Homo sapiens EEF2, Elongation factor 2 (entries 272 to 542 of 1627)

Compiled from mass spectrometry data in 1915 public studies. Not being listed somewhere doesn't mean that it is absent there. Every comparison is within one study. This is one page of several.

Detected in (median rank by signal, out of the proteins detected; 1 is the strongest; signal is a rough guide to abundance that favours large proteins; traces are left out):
• PeTa cells: rank 24 of 3700 (1 study)
• U2OS cells: rank 28 of 4800 (20 studies, middle half 18 to 37)
• DKFZ-BT66 cells: rank 30 of 5700 (1 study)
• A2780 cells: rank 31 of 6100 (4 studies, 15 to 42)
• RPTEC/TERT1 cells: rank 23 of 3300 (2 studies)
• internal thoracic artery endothelial cells: rank 22 of 3000 (1 study)
• HCC827 cells: rank 27 of 4500 (2 studies, 5 to 49)
• cortical organoids: rank 28 of 4800 (5 studies, 18 to 79)
• ES-2 cells: rank 28 of 4800 (1 study)
• memory T cells: rank 30 of 5500 (1 study)
• LX-2 cells: rank 34 of 7300 (2 studies, 34 to 35)
• C-33 A cells: rank 15 of 1400 (1 study)
• olfactory neuroepithelial cells: rank 22 of 2900 (1 study)
• OE33 cells: rank 28 of 4600 (2 studies, 18 to 37)
• SUIT-2 cells: rank 20 of 2300 (2 studies, 19 to 20)
• HFF-1 cells (Homo sapiens with Human betaherpesvirus 5): rank 29 of 5100 (1 study)
• D283 Med cells: rank 40 of 9600 (1 study)
• HK-2 cells (Homo sapiens with Severe acute respiratory syndrome coronavirus 2): rank 27 of 4300 (1 study)
• EA.hy926 cells: rank 36 of 7900 (2 studies, 23 to 50)
• LM3 cells: rank 30 of 5300 (1 study)
• SW480 and SW620 cells: rank 25 of 3700 (1 study)
• organotypic epidermis: rank 34 of 6700 (1 study)
• SH-SY5Y cells: rank 35 of 7100 (16 studies, middle half 24 to 63)
• pancreatic cancer cells: rank 33 of 6300 (3 studies, 26 to 140)
• HEL cells: rank 31 of 5500 (1 study)
• UPMM2 cells: rank 23 of 3000 (1 study)
• SiHa cells: rank 16 of 1400 (1 study)
• K562 cells: rank 32 of 5900 (24 studies, middle half 18 to 50)
• iPSC-derived astrocytes (Homo sapiens with JC polyomavirus): rank 37 of 7600 (1 study)
• A549-hACE2 cells (Homo sapiens with Severe acute respiratory syndrome coronavirus 2): rank 35 of 6700 (1 study)
• PEER cells: rank 25 of 3400 (1 study)
• MOLM-13 cells: rank 30 of 4800 (4 studies, 9 to 40)
• MNT-1 cells: rank 33 of 5800 (2 studies, 15 to 51)
• A549 cells (Homo sapiens with Influenza B virus): rank 32 of 5300 (1 study)
• HFE cells: rank 18 of 1700 (1 study)
• naive pluripotent stem cells: rank 29 of 4300 (1 study)
• astrocytes: rank 28 of 4000 (3 studies, 23 to 59)
• Burkitt lymphoma tumor: rank 31 of 4900 (1 study)
• H1792 cells: rank 24 of 2900 (1 study)
• SW48 cells: rank 26 of 3400 (1 study)
• A549-hACE2 cells: rank 37 of 6700 (1 study)
• aortic smooth muscle cells: rank 33 of 5300 (1 study)
• acute myeloid leukemia cells: rank 30 of 4300 (1 study)
• A549 cells: rank 36 of 6200 (33 studies, middle half 26 to 57)
• ACHN cells: rank 27 of 3400 (1 study)
• U251 cells: rank 34 of 5400 (3 studies, 14 to 39)
• gastric cancer cell lines: rank 40 of 7500 (1 study)
• umbilical vein endothelial cells: rank 30 of 4100 (6 studies, 14 to 66)
• CD34+ bone marrow cells: rank 30 of 4100 (1 study)
• UMRC-2 cells: rank 23 of 2400 (1 study)
• Caki-2 cells: rank 22 of 2100 (2 studies, 16 to 27)
• ALL-SIL cells: rank 27 of 3300 (1 study)
• bone marrow leukemic blasts: rank 22 of 2200 (1 study)
• neural progenitor cells: rank 36 of 5700 (5 studies, 25 to 100)
• bone marrow stromal stem cells: rank 29 of 3700 (1 study)
• 22Rv1 cells: rank 34 of 5100 (9 studies, middle half 19 to 70)
• MUTZ-3 cells: rank 31 of 4200 (1 study)
• HFF-1 cells: rank 33 of 4700 (4 studies, 26 to 100)
• iPSC-derived cardiac cells: rank 40 of 6800 (1 study)
• pericytes: rank 39 of 6500 (1 study)
• BT-474 cells: rank 37 of 5800 (4 studies, 30 to 100)
• urothelial tumoroids: rank 30 of 3800 (1 study)
• MDA-MB-435 cells: rank 22 of 2000 (1 study)
• KM12SM cells: rank 40 of 6700 (1 study)
• bronchial epithelial cells (Homo sapiens with Severe acute respiratory syndrome coronavirus 2): rank 36 of 5400 (1 study)
• urothelial tumor cells: rank 30 of 3700 (1 study)
• H1688 cells: rank 23 of 2200 (1 study)
• Patu-T cells: rank 26 of 2800 (1 study)
• OV81.2 cells: rank 42 of 7200 (1 study)
• dermal microvascular endothelial cells: rank 40 of 6700 (2 studies, 23 to 58)
• SK-BR-3 cells: rank 37 of 5600 (3 studies, 25 to 150)
• HepAD38 cells: rank 33 of 4400 (1 study)
• PL45 cells: rank 25 of 2500 (1 study)
• ovarian tumor: rank 43 of 7300 (3 studies, 42 to 99)
• PANC-1 cells: rank 31 of 3800 (10 studies, middle half 26 to 42)
• A549-ACE2 cells: rank 38 of 5700 (3 studies, 9 to 54)
• PC-3 and PC-3M cells: rank 26 of 2600 (1 study)
• HPB-ALL cells: rank 29 of 3200 (1 study)
• Huh1 cells: rank 39 of 5900 (2 studies, 27 to 51)
• hepatic stellate cells: rank 41 of 6400 (1 study)
• Merkel cell carcinoma xenograft tumor (Homo sapiens with Mus musculus): rank 53 of 11000 (1 study)
• T47D cells: rank 34 of 4300 (8 studies, middle half 20 to 62)
• gingival fibroblasts (Homo sapiens with Human alphaherpesvirus 1): rank 37 of 5200 (1 study)
• iPSC-derived cardiomyocyte differentiation culture: rank 34 of 4400 (1 study)
• bronchial epithelial cells (Homo sapiens with Severe acute respiratory syndrome-related coronavirus): rank 38 of 5400 (1 study)
• SW1710 cells: rank 26 of 2500 (1 study)
• AC16 cells: rank 42 of 6500 (2 studies, 30 to 54)
• meibomian gland carcinoma cells: rank 32 of 3800 (1 study)
• triple-negative breast cancer cells: rank 25 of 2300 (1 study)
• neural stem cell spheroids: rank 27 of 2600 (1 study)
• hematopoietic stem cells: rank 31 of 3500 (1 study)
• MFM223 and MDA-MB-231 cells: rank 44 of 6900 (1 study)
• trophectoderm stem cells: rank 29 of 3000 (1 study)
• A431 cells: rank 42 of 6200 (4 studies, 26 to 64)
• hESC-derived organoids: rank 45 of 7200 (1 study)
• keratinocytes: rank 34 of 4100 (6 studies, 12 to 59)
• OPM-2 cells: rank 48 of 8100 (1 study)
• colon cancer cells: rank 42 of 6100 (1 study)
• exocrine pancreas: rank 41 of 5800 (2 studies, 37 to 45)
• AsPC-1 cells: rank 34 of 4000 (3 studies, 15 to 36)
• CD8+ CAR-T cells: rank 43 of 6400 (1 study)
• BEAS-2B cells: rank 27 of 2500 (3 studies, 13 to 82)
• OMM2.3 cells: rank 31 of 3300 (1 study)
• Hs 766T cells: rank 26 of 2400 (2 studies, 23 to 30)
• THP-1 cells: rank 36 of 4400 (20 studies, middle half 21 to 47)
• PC-3 cells: rank 39 of 5200 (11 studies, middle half 28 to 60)
• HepG2 cells: rank 41 of 5700 (22 studies, middle half 30 to 63)
• U-87 MG cells: rank 39 of 5200 (4 studies, 21 to 49)
• AML cells: rank 42 of 5800 (4 studies, 6 to 190)
• RPMI-8226 cells: rank 38 of 4900 (3 studies, 13 to 45)
• CD4+ CAR-T cells: rank 39 of 5100 (1 study)
• Caki-1 cells: rank 26 of 2200 (3 studies, 4 to 29)
• P12-ICHIKAWA cells: rank 32 of 3300 (1 study)
• QH cells: rank 33 of 3500 (1 study)
• CD3+ T cells: rank 31 of 3100 (1 study)
• BT12 cells: rank 27 of 2400 (1 study)
• MDA-MB-231 cells: rank 36 of 4100 (40 studies, middle half 25 to 60)
• SW1463 cells: rank 52 of 8600 (1 study)
• trophoblast stem cells: rank 37 of 4400 (1 study)
• dental pulp stem cells: rank 37 of 4400 (1 study)
• LOUCY cells: rank 34 of 3600 (1 study)
• myospheres: rank 28 of 2500 (1 study)
• conventional CD4+ T cells: rank 31 of 3000 (1 study)
• Huh7 xenograft tumor (Homo sapiens with Mus musculus): rank 38 of 4400 (1 study)
• H4 cells: rank 41 of 5100 (1 study)
• KM12 cells: rank 42 of 5500 (2 studies, 13 to 72)
• bronchial epithelial cells: rank 35 of 3700 (3 studies, 27 to 37)
• induced regulatory T cells: rank 34 of 3500 (1 study)
• TT cells: rank 52 of 8100 (1 study)
• BPH1 cells: rank 23 of 1600 (1 study)
• OVCAR-8 cells: rank 45 of 6000 (3 studies, 19 to 69)
• HMy2.C1R cells: rank 51 of 7700 (1 study)
• ERα-CALUX cells: rank 40 of 4700 (1 study)
• brainstem organoids: rank 32 of 3000 (1 study)
• IGROV1 cells: rank 42 of 5200 (1 study)
• reticulocytes: rank 20 of 1200 (1 study)
• embryoid bodies: rank 50 of 7200 (1 study)
• BT-20 cells: rank 46 of 6000 (2 studies, 16 to 76)
• aortic endothelial cells: rank 47 of 6100 (2 studies, 32 to 62)
• exocrine pancreas parenchyma: rank 30 of 2500 (1 study)
• NB4 cells: rank 42 of 4900 (2 studies, 37 to 48)
• HSB-2 cells: rank 35 of 3300 (1 study)
• brain endothelial cells: rank 56 of 8500 (1 study)
• peripheral blood mononuclear cells: rank 47 of 5900 (5 studies, 9 to 280)
• NUGC cells: rank 29 of 2200 (1 study)
• VM-Cub-1 cells: rank 30 of 2400 (1 study)
• RH36 cells: rank 40 of 4300 (1 study)
• colorectal tumor: rank 39 of 4000 (5 studies, 32 to 97)
• HFF-1 cells (Homo sapiens with Monkeypox virus): rank 34 of 3000 (1 study)
• ovarian carcinoma: rank 41 of 4400 (1 study)
• THP-1 macrophages: rank 35 of 3200 (11 studies, middle half 20 to 77)
• peripheral blood AML blasts: rank 46 of 5500 (1 study)
• medulloblastoma: rank 54 of 7700 (2 studies, 52 to 57)
• peripheral blood leukemia cells: rank 47 of 5600 (3 studies, 42 to 50)
• SU-DIPGXIII cells: rank 32 of 2600 (1 study)
• A549 cells (Homo sapiens with Severe acute respiratory syndrome coronavirus 2): rank 40 of 4100 (4 studies, 26 to 45)
• EGI-1 cells: rank 48 of 5800 (1 study)
• MCF10A cells: rank 37 of 3400 (11 studies, middle half 25 to 78)
• iPSC-derived podocytes: rank 37 of 3400 (1 study)
• A549-ACE2 cells (Homo sapiens with Severe acute respiratory syndrome-related coronavirus): rank 48 of 5700 (1 study)
• embryo: rank 22 of 1200 (1 study)
• CHP-212 cells: rank 28 of 1900 (1 study)
• tumor: rank 51 of 6200 (1 study)
• chronic lymphocytic leukemia cells: rank 40 of 3800 (3 studies, 31 to 69)
• Hs68 cells: rank 22 of 1200 (1 study)
• bone marrow stromal cells: rank 34 of 2800 (2 studies, 20 to 49)
• thymus: rank 36 of 3100 (1 study)
• LP-1 cells: rank 59 of 8100 (1 study)
• HLE-B3 cells: rank 45 of 4600 (1 study)
• iPSC-derived neurons: rank 54 of 6800 (6 studies, 7 to 120)
• hTERT-BJ-5ta fibroblasts: rank 32 of 2300 (1 study)
• cerebral organoids: rank 49 of 5400 (9 studies, middle half 29 to 79)
• DAOY cells: rank 52 of 5900 (2 studies, 21 to 82)
• pericytes (Homo sapiens with Human immunodeficiency virus 1 with Severe acute respiratory syndrome coronavirus 2): rank 54 of 6500 (1 study)
• HPAC cells: rank 33 of 2400 (3 studies, 28 to 37)
• Calu-3 cells (Homo sapiens with Severe acute respiratory syndrome coronavirus 2): rank 58 of 7400 (4 studies, 23 to 74)
• JHOC-5 cells: rank 56 of 6900 (2 studies, 55 to 57)
• ABC-1 cells: rank 39 of 3300 (1 study)
• myoblasts: rank 35 of 2700 (2 studies, 28 to 42)
• A375R cells: rank 51 of 5600 (1 study)
• bone marrow plasma cells: rank 48 of 4900 (2 studies, 23 to 73)
• colorectal adenoma: rank 50 of 5200 (2 studies, 33 to 66)
• SK-N-SH cells (Homo sapiens with West Nile virus): rank 39 of 3200 (1 study)
• MKN45 cells: rank 34 of 2400 (1 study)
• HEK293T cells (Homo sapiens with Severe acute respiratory syndrome coronavirus 2): rank 50 of 5200 (1 study)
• SUIT-2.028 cells: rank 29 of 1700 (1 study)
• bone marrow reticulocytes: rank 29 of 1700 (1 study)
• WI-38 cells: rank 35 of 2500 (1 study)
• regulatory T cells: rank 39 of 3100 (1 study)
• cholangiocytes: rank 61 of 7500 (1 study)
• imBMEP-A cells: rank 42 of 3500 (1 study)
• retinal pigment epithelium: rank 60 of 7100 (1 study)
• pleura: rank 53 of 5500 (1 study)
• iPSC-derived retinal pigment epithelium: rank 62 of 7600 (1 study)
• medulloblastoma tumor: rank 65 of 8300 (1 study)
• bone marrow mesenchymal progenitor cells: rank 42 of 3500 (1 study)
• AGS cells: rank 52 of 5300 (3 studies, 46 to 56)
• TIG-3 cells: rank 59 of 6700 (1 study)
• AMO-1 cells: rank 46 of 3900 (2 studies, 24 to 67)
• SK-N-SH cells: rank 42 of 3300 (1 study)
• HSMM-C3 cells: rank 47 of 4100 (1 study)
• naive B cells: rank 42 of 3300 (2 studies, 25 to 60)
• 143B cells: rank 51 of 4500 (1 study)
• melanoma: rank 65 of 7300 (3 studies, 24 to 150)
• HaCaT cells: rank 36 of 2300 (10 studies, middle half 23 to 52)
• SK-N-SH cells (Homo sapiens with Japanese encephalitis virus): rank 43 of 3200 (1 study)
• pancreatic islets: rank 52 of 4700 (3 studies, 33 to 61)
• blood outgrowth endothelial cells: rank 70 of 8300 (1 study)
• T cells: rank 47 of 3700 (7 studies, 6 to 61)
• KURAMOCHI cells: rank 55 of 5100 (1 study)
• HCC38 cells: rank 24 of 960 (1 study)
• Capan-2 cells: rank 38 of 2400 (3 studies, 33 to 58)
• breast cell lines: rank 38 of 2300 (1 study)
• lung tumor: rank 54 of 4700 (5 studies, 30 to 210)
• metastatic pancreatic ductal adenocarcinoma tumor: rank 66 of 7000 (1 study)
• pancreatic ductal adenocarcinoma cells: rank 30 of 1400 (1 study)
• kidney endothelial cells: rank 73 of 8500 (1 study)
• valve interstitial cells: rank 69 of 7600 (1 study)
• NT2 cells: rank 62 of 6100 (2 studies, 42 to 82)
• cardiac endothelial cells: rank 73 of 8400 (1 study)
• HUVEC: rank 62 of 6000 (7 studies, 10 to 72)
• ascending colon: rank 38 of 2300 (1 study)
• T24 cells: rank 53 of 4400 (4 studies, 8 to 250)
• iPSC-derived endothelial cells: rank 66 of 6700 (1 study)
• liver endothelial cells: rank 74 of 8400 (1 study)
• CD8+ T cell clones: rank 43 of 2800 (1 study)
• neuroblastoma cells: rank 32 of 1600 (3 studies, 7 to 61)
• cartilage chondrocytes: rank 45 of 3100 (1 study)
• epidermis of skin equivalent: rank 49 of 3700 (1 study)
• PANC-1 and stellate cell co-culture: rank 38 of 2200 (1 study)
• intestinal organoids: rank 28 of 1200 (2 studies, 26 to 30)
• colon organoids: rank 47 of 3300 (3 studies, 22 to 84)
• lung endothelial cells: rank 75 of 8500 (1 study)
• RMG-1 cells: rank 41 of 2500 (1 study)
• pericytes (Homo sapiens with Severe acute respiratory syndrome coronavirus 2): rank 66 of 6500 (1 study)
• monocytes (Homo sapiens with Zika virus): rank 44 of 2800 (1 study)
• OE19 cells: rank 47 of 3200 (1 study)
• pancreatic neuroendocrine neoplasm: rank 69 of 7000 (1 study)
• HPAF-II cells: rank 43 of 2700 (3 studies, 26 to 46)
• myoblasts (Homo sapiens with Zika virus): rank 48 of 3300 (1 study)
• trophectoderm-like cells: rank 78 of 8600 (1 study)
• MSTO-211H spheroids: rank 16 of 360 (1 study)
• low-density neutrophils: rank 48 of 3200 (1 study)
• MEG-01 cells: rank 72 of 7300 (2 studies, 43 to 100)
• endothelial colony forming cells: rank 77 of 8300 (1 study)
• air-liquid interface bronchial epithelial cultures (Homo sapiens with Rhinovirus C): rank 37 of 1900 (1 study)
• HMEC-1 cells: rank 49 of 3300 (1 study)
• ARPE-19 cells: rank 69 of 6600 (2 studies, 61 to 77)
• glioma stem cells: rank 72 of 7000 (3 studies, 48 to 110)
• maternal-fetal contact region: rank 30 of 1200 (1 study)
• nasal epithelium ALI culture (Homo sapiens with Severe acute respiratory syndrome coronavirus 2): rank 57 of 4300 (1 study)
• NIH:OVCAR-3 cells: rank 61 of 4900 (1 study)
• iPSC-derived midbrain progenitor cells: rank 71 of 6700 (1 study)
• endometrial stromal cells: rank 31 of 1300 (1 study)
• Mast97 cells: rank 82 of 8700 (1 study)
• pluripotent stem cell-derived neurons: rank 56 of 4100 (1 study)
• SK-OV-3 cells: rank 55 of 3900 (5 studies, 41 to 400)
• hCMEC/D3 cells: rank 66 of 5500 (2 studies, 58 to 73)
• granulosa cells: rank 56 of 4000 (4 studies, 29 to 100)
• 451Lu cells: rank 56 of 4000 (1 study)
• testis: rank 56 of 3900 (2 studies, 47 to 64)
• 3D bone model: rank 52 of 3300 (1 study)
• differentiated neurons: rank 51 of 3200 (1 study)
• SNU-387 cells: rank 72 of 6300 (2 studies, 58 to 85)
• HCA2 fibroblasts: rank 40 of 2000 (1 study)
• transplanted colon organoids: rank 62 of 4700 (1 study)
• coronary artery smooth muscle cells: rank 54 of 3600 (2 studies, 52 to 57)
• HCC1937 cells: rank 58 of 4100 (1 study)
• jejunal enteroids: rank 75 of 6700 (1 study)
• lung adenocarcinoma cells: rank 69 of 5600 (3 studies, 20 to 140)
• LN-18 cells: rank 44 of 2300 (1 study)